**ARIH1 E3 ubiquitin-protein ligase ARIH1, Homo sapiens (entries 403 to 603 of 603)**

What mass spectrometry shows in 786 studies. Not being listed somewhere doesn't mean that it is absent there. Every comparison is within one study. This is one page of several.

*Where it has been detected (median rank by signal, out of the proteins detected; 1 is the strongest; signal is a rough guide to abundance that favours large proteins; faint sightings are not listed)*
SW480 cells  #3300 of 6900 (7 studies, 1600 to 4100)
MelJuSo cells  #3300 of 6700 (1 study)
SIG-M5 cells  #3100 of 5800 (1 study)
hepatic stellate cells  #3200 of 6400 (1 study)
urinary bladder  #2800 of 4600 (1 study)
ERα-CALUX cells  #2800 of 4700 (1 study)
MFM223 and MDA-MB-231 cells  #3400 of 6900 (1 study)
BE(2)-C cells  #3500 of 7400 (1 study)
coronary artery endothelial cells  #2800 of 4800 (2 studies, 2600 to 3100)
HFFF2 cells (Homo sapiens with Human betaherpesvirus 5)  #3400 of 6800 (1 study)
THP-1 cells (Homo sapiens with Semliki Forest virus)  #2900 of 4900 (1 study)
H460 cells  #3300 of 6500 (1 study)
Ishikawa cells  #3000 of 5400 (2 studies, 2700 to 3400)
keratinocytes  #2700 of 4100 (4 studies, 2500 to 2800)
HMC3 cells  #3800 of 8200 (1 study)
MDA-MB-468 cells  #3400 of 6700 (3 studies, 2400 to 3600)
iPSC-derived cardiomyocytes  #3300 of 6200 (5 studies, 2000 to 5000)
SW1990 cells  #3500 of 7000 (1 study)
liver  #3200 of 5800 (8 studies, middle half 2800 to 3800)
MKL-1 cells (Homo sapiens with Merkel cell polyomavirus)  #2600 of 3900 (1 study)
BT40 cells  #2900 of 4600 (1 study)
pancreatic neuroendocrine neoplasm  #3500 of 7000 (1 study)
LP-1 cells  #3800 of 8100 (1 study)
H9 embryonic stem cells  #2800 of 4600 (1 study)
H441 cells  #3700 of 7700 (2 studies, 3400 to 4000)
blood neutrophils  #3000 of 5000 (1 study)
umbilical vein endothelial cells  #3200 of 5900 (3 studies, 2900 to 3500)
EBC-1 cells  #3600 of 7100 (1 study)
T47D cells  #3200 of 5700 (4 studies, 2400 to 3800)
iPSC-derived macrophages  #3400 of 6400 (2 studies, 2400 to 4500)
exocrine pancreas  #3200 of 5800 (2 studies, 3200 to 3300)
SUM159PT cells  #3200 of 5600 (5 studies, 2600 to 4500)
tumor  #3400 of 6200 (1 study)
acute myeloid leukemia cells  #2800 of 4300 (1 study)
limbal epithelial stem cells  #2800 of 4100 (1 study)
HepG2 cells  #3500 of 6700 (17 studies, middle half 3000 to 4200)
colorectal adenoma  #3400 of 6300 (2 studies, 2900 to 3900)
MV4-11 cells  #3500 of 6700 (5 studies, 1000 to 4600)
HT-29 cells  #3900 of 8300 (4 studies, 2500 to 4900)
pelvis bone marrow  #3200 of 5500 (1 study)
PSN1 cells  #4100 of 8900 (1 study)
Hs 578T cells  #3200 of 5500 (1 study)
pancreatic islets  #3300 of 5800 (2 studies, 3000 to 3600)
HMy2.C1R cells  #3800 of 7700 (1 study)
HCT-15 cells  #3300 of 5900 (2 studies, 3200 to 3500)
hepatocytes  #2900 of 4500 (1 study)
DKFZ-BT66 cells  #3300 of 5700 (1 study)
jejunal enteroids  #3600 of 6700 (1 study)
colon cancer cells  #3400 of 6100 (1 study)
mammary xenograft tumor (Homo sapiens with Mus musculus)  #3900 of 8100 (1 study)
endometrium  #2800 of 4000 (1 study)
adrenal gland  #3700 of 6900 (2 studies, 3300 to 4100)
MAST109 cells  #4100 of 8700 (1 study)
KM12L4a cells  #3300 of 5600 (1 study)
colon organoids  #3800 of 7500 (1 study)
iPSC-derived dopaminergic neurons  #4100 of 8800 (1 study)
LX-2 cells  #3800 of 7300 (2 studies, 3700 to 3900)
skin  #3200 of 5300 (2 studies, 3000 to 3500)
iPSC-derived cardiac cells  #3700 of 6800 (1 study)
Capan-2 cells  #3100 of 4900 (1 study)
MDA-MB-231-LM2 cells  #3300 of 5600 (1 study)
breast  #3400 of 5900 (1 study)
peripheral blood leukemia cells  #3400 of 5600 (3 studies, 3000 to 3800)
HBEC3-KT cells  #3100 of 4600 (1 study)
choroid plexus organoids  #3600 of 6300 (1 study)
skull bone marrow  #3000 of 4300 (1 study)
iPSC-derived cortical neurons  #3100 of 4600 (1 study)
perirhinal cortex  #3200 of 4900 (1 study)
substantia nigra  #3300 of 5200 (1 study)
enteroids  #3600 of 6300 (1 study)
UM-UC-3 cells  #3300 of 5200 (1 study)
dental pulp stem cells  #3000 of 4400 (1 study)
LNCaP AI cells  #3800 of 6700 (1 study)
GP2d cells  #3600 of 6200 (1 study)
NCI-H23 cells  #3600 of 6100 (2 studies, 2100 to 5100)
OVCAR-3 cells  #4300 of 8700 (2 studies, 4200 to 4400)
temporal cortex  #3200 of 4800 (2 studies, 2800 to 3600)
breast tumor  #3400 of 5400 (2 studies, 2800 to 4000)
HEL cells  #3400 of 5500 (1 study)
cardiac organoids  #3800 of 6600 (1 study)
SU.86.86 cells  #4100 of 7900 (1 study)
SK-N-BE(2)-C cells  #3200 of 4700 (1 study)
prostate cancer organoids  #3900 of 7100 (1 study)
H1299 cells  #4000 of 7300 (3 studies, 2700 to 4500)
transplanted colon organoids  #3200 of 4700 (1 study)
DKFZ-BT40 cells  #3500 of 5600 (1 study)
A375R cells  #3500 of 5600 (1 study)
jejunal mucosa  #3800 of 6400 (1 study)
dermal lymphatic endothelial cells  #3200 of 4600 (1 study)
dentate gyrus  #3300 of 4900 (1 study)
skin tumor  #3800 of 6500 (1 study)
AC16 cells  #3800 of 6500 (2 studies, 3500 to 4200)
EGI-1 cells  #3600 of 5800 (1 study)
liver metastasis  #4000 of 7000 (1 study)
myotubes  #3300 of 4800 (1 study)
SCaBER cells  #3500 of 5400 (1 study)
pancreatic cancer cells  #4100 of 7000 (2 studies, 3800 to 4300)
KYSE-270 cells  #4500 of 8300 (1 study)
SaOS-2 cells  #4100 of 7000 (1 study)
HFF-1 cells (Homo sapiens with Human betaherpesvirus 5)  #3500 of 5100 (1 study)
pancreatic stroma  #3600 of 5300 (1 study)
kidney tubulointerstitium  #4100 of 6800 (1 study)
cultured breast cell line  #4100 of 6900 (1 study)
head and neck squamous cell carcinoma tumor  #4800 of 9200 (1 study)
HUVEC-CS cells  #3800 of 5900 (1 study)
KM12 cells  #4100 of 6700 (1 study)
exocrine pancreas parenchyma  #3900 of 5900 (1 study)
Mast97 cells  #4800 of 8700 (1 study)
jejunal enterocytes  #4000 of 6200 (1 study)
SKOV3-IP1 cells  #4200 of 6300 (1 study)
patient-derived tumoroids  #4300 of 6600 (1 study)
hESC-derived organoids  #4500 of 7200 (1 study)
KCNR cells  #5100 of 8700 (1 study)
intestinal organoid monolayers (Homo sapiens with microbial community)  #4400 of 6300 (1 study)
pancreas  #4400 of 6400 (2 studies)
MD55A3 cells  #4900 of 7700 (1 study)
colon goblet cells  #4700 of 6800 (1 study)
SEM cells  #5300 of 8100 (1 study)

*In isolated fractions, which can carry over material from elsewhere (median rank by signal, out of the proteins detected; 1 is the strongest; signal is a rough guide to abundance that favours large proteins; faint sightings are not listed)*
fibroblasts, cytosol  #720 of 6100 (1 study)
fibroblasts, cytosol (Homo sapiens with Murine respirovirus)  #720 of 5900 (1 study)
Huh7 cells, cytoplasm  #1400 of 5700 (1 study)
K562 cells, NP-40-soluble fraction  #1500 of 5400 (1 study)
LS1034 cells, culture medium  #1700 of 5700 (1 study)
fibroblasts, nucleus (Homo sapiens with Murine respirovirus)  #1900 of 6600 (1 study)
fibroblasts, nucleus  #1900 of 6600 (1 study)
IMR-90 cells, insoluble fraction  #2100 of 7300 (1 study)

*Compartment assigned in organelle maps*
cytosol  U2OS cells, NCI-H2009 cells, Flp-In 293 cells, HEK293 cells, iNeurons, iPSC-CMs, A549 cells
cytosol, including cytoskeleton  HCC827 cells, NCI-H322 cells

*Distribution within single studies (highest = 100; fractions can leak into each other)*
RKO cells 100, induced pluripotent stem cells 65, HT-29 cells 54
U-937 cells 100, EOL-1 cells 66, UT-7 cells 64, MM6 cells 62, down to SIG-M5 cells 39
COR-L24 cells 100, TT cells 94, SU.86.86 cells 57, KYSE-270 cells 44
Panc 10.05 cells 100, PANC-1 cells 97, AsPC-1 cells 92, HPAC cells 58, down to SW1990 cells 34
NIH:OVCAR-3 cells 100, JHOC-5 cells 72, IGROV1 cells 72, SK-OV-3 cells 57, down to KURAMOCHI cells 34
fractions of HEK293T cells: whole 100, SEC61b-positive ER membrane vesicles 88, microsomes 52
fractions of MDA-MB-231 cells: large extracellular vesicles 100, blebbisomes 26, small extracellular vesicles 20, motile vesicles 20

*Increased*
human Calu-3 cells; SARS-CoV-2 infection (24 h) vs mock: 1.5× (n=3)
human cerebral organoids derived from stem cells; day 70 vs day 0 of differentiation: 1.4× (n=4)
human cerebral organoids derived from stem cells; day 120 vs day 0 of differentiation: 1.4× (n=4)
human HCT116 colorectal cancer cells; CSC-enriched spheroids in serum-free 3D culture vs adherent parental cells in serum-containing medium: 2.2× (n=3)
human HEK293T cells; MLN4924 vs DMSO in cysteine-free medium: 1.5× (n=4)
H9 human embryonic stem cells differentiating into induced neurons by NGN2 induction; day 12 vs day 0 of neuronal differentiation: 1.4× (n=2)
human NGN3-inducible iPSC-derived neurons (NGN3m line) differentiated in culture; day 3 vs day 0 of doxycycline-induced NGN3 differentiation: 1.6× (n=3)
immortalized human KM155C25 skeletal muscle satellite cells; differentiation day 3 (72 h) vs proliferating myoblasts (day -1): 1.3× (n=3)
immortalized human KM155C25 skeletal muscle satellite cells; differentiation day 4 (96 h) vs proliferating myoblasts (day -1): 1.3× (n=3)
liver tissue from patients with hepatocellular carcinoma; hepatocellular carcinoma tumor vs adjacent non-tumor tissue: 1.5× (n=124)
extracellular vesicles secreted by human MOLM-14 acute myeloid leukemia cells; 100 nM crenolanib vs DMSO control: 1.4× (n=3)
extracellular vesicles secreted by human MOLM-14 acute myeloid leukemia cells; 10 nM crenolanib plus 50 nM HPI-1 vs DMSO control: 1.4× (n=3)
primary human myotubes differentiated in culture from skeletal muscle myoblasts in serum-free medium; IGF1 supplementation vs none, day 8 of differentiation: 1.5× (n=4)
human PaTu-8902 pancreatic cancer cells; 5 uM brequinar (7 days) vs DMSO: 1.6× (n=3)
human SUM159 breast cancer cells; MZ1-resistant vs parental: 1.6× (n=4)
human U1 promonocytic cells latently infected with HIV-1; DON plus prostratin vs untreated: 1.3× (n=3)

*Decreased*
primary B cells isolated from human peripheral blood and cultured; EBV infection (4 days) vs uninfected: 1.5× (n=3)
primary B cells isolated from human peripheral blood and cultured; EBV infection (7 days) vs uninfected: 1.7× (n=3)
primary B cells isolated from human peripheral blood and cultured; EBV infection (14 days) vs uninfected: 1.7× (n=3)
primary B cells isolated from human peripheral blood and cultured; EBV infection (28 days) vs uninfected: 1.5× (n=3)
human bone marrow-derived mesenchymal stromal cells expanded in culture; adipogenic differentiation (14 days) vs undifferentiated: 2.1× (n=5)
brain tissue from human donors; c9+FTLD-TDP vs healthy control: 2.3× (n=10)
cultured human cells; STM METTL3 inhibitor vs DMSO: 1.3× (n=4)
frontal cortex tissue homogenates from human donors; Alzheimer's disease (Braak 4-6) vs non-demented controls (Braak 0-3): 1.6× (n=30)
frontal cortex tissue homogenates from human donors; cerebral amyloid angiopathy vs non-demented controls (Braak 0-3): 1.9× (n=5)
human HEK293 cells; MRPS31 knockout vs wild type: 1.7× (n=4)
human NGN3-inducible iPSC-derived neurons (NGN3m line) differentiated in culture; day 5 vs day 3 of doxycycline-induced NGN3 differentiation: 1.5× (n=3)
human Ff-I01 iPSCs differentiated into hepatocyte-like cells in 2D culture; day 7 of differentiation vs day 0 iPSCs: 2.5× (n=3)
human Ff-I01 iPSCs differentiated into hepatocyte-like cells in 2D culture; day 9 of differentiation vs day 0 iPSCs: 2.4× (n=3)
human Ff-I01 iPSCs differentiated into hepatocyte-like cells in 2D culture; day 11 of differentiation vs day 0 iPSCs: 2.5× (n=3)
human Ff-I01 iPSCs differentiated into hepatocyte-like cells in 2D culture; day 13 of differentiation vs day 0 iPSCs: 2.7× (n=3); this study has 2 more such comparisons
human RD-ES Ewing sarcoma cells with doxycycline-inducible EWSR1-FLI1 shRNA; doxycycline-induced EWSR1-FLI1 knockdown vs untreated: 1.5× (n=3)
human ReNcell neural stem cells differentiated into neurons; day 18 vs day 0 of neuronal induction, 3D culture: 1.3× (n=2)
chromatin fraction of human U2OS cells; H2O2 (20 min) vs untreated: 3.4× (n=4)

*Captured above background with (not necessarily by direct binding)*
glutathione-Sepharose pull-downs from human 293T cell lysate; GST-Spike tail (1237-1273) pull-down vs GST alone: quantified only in Full tail (n=3)
anti-V5 pull-downs from human COV318 ovarian cancer cells; V5-CT45 pull-down vs V5 alone: quantified only in COV318 V5-CT45 (n=3)
streptavidin pull-downs of biotinylated proteins from fixed human cultured cells; 45S rRNA FISH+ labeling vs control: 2.1× (n=3)
His-tag pull-downs from cultured human cells; His-VAPA pull-down vs His-GFP alone: 3.5× (n=4)
anti-V5 pull-downs from human HAP1 cells; GSE1-V5 pull-down vs untagged control pull-down, both etoposide-treated: 2.5× (n=3)
Sec61b pull-downs from human HEK293 cells; wild-type Sec61b pull-down vs control pull-down: quantified only in Sec61b WT (n=2)
Sec61b pull-downs from human HEK293 cells; wild-type Sec61b pull-down with ER stress-inducing drug vs control pull-down: quantified only in Sec61b WT + drug (n=2)
affinity enrichments from human HEK293 cell extracts; ubiquitin bait vs empty beads: 390× (n=3)
affinity enrichments from human HEK293 cell extracts; pS65-ubiquitin bait vs empty beads: 100× (n=3)
affinity enrichments from human HEK293 cell extracts; non-hydrolyzable pS65-ubiquitin bait vs empty beads: 180× (n=3)
GFP-Trap pull-downs from nuclear-enriched extracts of human HEK293 Flp-In T-REx cells; eGFP-FAN1 pull-down vs parental cells without GFP-FAN1: quantified only in eGFP-FAN1 bait (n=4)
Strep-Tactin pull-downs from human HEK293T cell lysate; ubiquitin pull-down vs empty beads: 27× (n=3)
anti-FLAG pull-downs from human HEK293T cells; FLAG-USP19 pull-down vs FLAG-MXRA8 pull-down: 4.5× (n=4)
streptavidin pull-downs of biotinylated proteins from human HEK293 T-REx cells expressing miniTurboID-V5; PRICKLE2 miniTurboID vs miniTurboID alone: 3.2× (n=5)
streptavidin pull-downs of biotinylated proteins from human HEK293 T-REx cells expressing miniTurboID-V5; PRICKLE3 miniTurboID vs miniTurboID alone: 5× (n=5)
anti-FLAG pull-downs from human SW620 colon cancer cells; Flag-Tet2CD pull-down vs empty vector pull-down: quantified only in SW620 Tet2CD (n=3, technical repeats)
Ni-NTA pull-downs of RNF4-TULIP2 constructs from human U2OS cells; RNF4-TULIP2 pull-down vs RNF4-TULIP2-ΔGG pull-down: quantified only in RNF4-TULIP2 (n=2)

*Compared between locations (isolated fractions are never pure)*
Homo sapiens CD4+ T cells; nucleus vs cytosol, resting cells: 3.1× lower (n=3)
Homo sapiens CD4+ T cells; membrane/organelle fraction vs cytosol, resting cells: 2.4× lower (n=3)
cortical brain tissue of healthy adult humans; isolated cerebral vessels vs bulk cortical tissue: 5.9× lower (n=4)
Homo sapiens HEK293F cells; nuclear fraction vs cytoplasmic fraction: 1.9× lower (n=4)
human HEK293T cells expressing cleavable epitope-tagged REEP5; microsomes vs cell lysate: 1.5× lower (n=3)
human HEK293T cells expressing cleavable epitope-tagged SEC61b; microsomes vs cell lysate: 1.9× lower (n=3)
Homo sapiens; KURAMOCHI vs NIHOVCAR3 cells: 2.9× lower (n=6)
Homo sapiens; KURAMOCHI vs CAOV3 cells: 1.6× lower (n=6)
Homo sapiens; liver sinusoidal endothelial cells vs hepatocytes: 4.8× higher (n=3)
human neural stem cells; nucleus vs whole cell input: 1.7× lower (n=4)
human neural stem cells; nucleus vs cytosol: 1.9× lower (n=4)
Homo sapiens; RKO cells vs iPSCs: 1.5× higher (n=3)
Homo sapiens trophectoderm stem cells; extruded nanovesicles vs whole cell lysate: 3.3× higher (n=5)

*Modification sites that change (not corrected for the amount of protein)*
K316 ubiquitylation (GlyGly on lysine) (Q9Y4X5): left atrial appendage tissue of patients undergoing cardiac valve surgery; atrial fibrillation vs sinus rhythm: 1.8× higher (n=3)
S517 phosphorylation (Q9Y4X5): human NCI-H358 lung cancer cells; MRTX1257 (24 h) vs DMSO: 1.4× higher (n=4)